== asp-2, Peptidase A1 domain-containing protein, Caenorhabditis elegans ==

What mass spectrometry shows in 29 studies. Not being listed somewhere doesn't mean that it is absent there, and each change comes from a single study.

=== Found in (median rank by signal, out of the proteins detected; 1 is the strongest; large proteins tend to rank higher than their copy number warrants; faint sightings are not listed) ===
* larva  rank 410 of 3300 (1 study)
* whole body  rank 450 of 3300 (8 studies, middle half 360 to 620)
* intestine  rank 360 of 2100 (1 study)
* L4 larva  rank 320 of 1700 (1 study)
* young adult  rank 600 of 3000 (4 studies, 490 to 2300)
* adult worm  rank 520 of 2100 (1 study)
* whole animal  rank 800 of 4700 (4 studies, 550 to 1000)
* whole organism  rank 800 of 4500 (5 studies, 390 to 1400)
* whole worm  rank 700 of 1400 (1 study)
* gonad  rank 1500 of 2500 (1 study)

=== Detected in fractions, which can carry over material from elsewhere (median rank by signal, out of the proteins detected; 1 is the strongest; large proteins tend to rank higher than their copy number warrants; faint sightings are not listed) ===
* whole-animal lysate, soluble fraction  rank 670 of 4000 (1 study)
* whole-animal lysate, insoluble fraction  rank 670 of 2700 (1 study)

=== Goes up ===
* L3 larvae (exiting dauer) vs dauer larvae, in whole daf-2(e1370) mutant Caenorhabditis elegans larvae: 1400x (n=3)
* day 6 vs day 0, wild type, in insoluble protein aggregates from Caenorhabditis elegans: 1.9x (n=3)
* tif-1A RNAi vs control RNAi at adult day 12, in whole adult Caenorhabditis elegans worms fed E. coli HT115: 2.1x (n=5)

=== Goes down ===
* adult day 10 vs adult day 1, in single whole adult Caenorhabditis elegans worms: 3.9x (n=10)
* adult day 10 vs adult day 5, in single whole adult Caenorhabditis elegans worms: 3.7x (n=10)
* ufd-3 mutant vs wild type, in whole Caenorhabditis elegans worms: 1.6x (n=3)
* day 15 vs day 1 of adulthood, wild type, in whole adult C. elegans worms: 2.2x (n=4)
* ncl-1 RNAi vs control RNAi at adult day 2, in whole adult Caenorhabditis elegans worms fed E. coli HT115: 2x (n=5)
* adult day 12 vs adult day 2, both control RNAi, in whole adult Caenorhabditis elegans worms fed E. coli HT115: 13x (n=5)
* 200 µg/mL silica nanoparticles vs water mock control, in whole 4-day-old adult Caenorhabditis elegans EG1285 unc-47p::GFP GABAergic reporter worms: 4.4x (n=6)
* cisplatin (300 ug/ml, 6 h) vs untreated, in sek-1 mutants, in 1-day-old adult Caenorhabditis elegans sek-1 mutant worms: 1.6x (n=4)

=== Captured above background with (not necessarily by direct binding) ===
* Sip1 pull-down vs pre-immune serum control, at 37 °C, in antiserum co-immunoprecipitations from lysate of mixed-stage Caenorhabditis elegans worms: 11x (n=3)
* Hsp16.2 pull-down vs pre-immune serum control, at 37 °C, in antiserum co-immunoprecipitations from lysate of mixed-stage Caenorhabditis elegans worms: 10x (n=3)

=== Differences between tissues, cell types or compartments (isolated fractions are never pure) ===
* gonad vs intestine, single-worm tissue, in Caenorhabditis elegans: 18x lower (n=6)
* gonad vs intestine, tissue pooled from five worms, in Caenorhabditis elegans: 16x lower (n=4)
* gonad vs intestine, in Caenorhabditis elegans: 12x lower (n=3)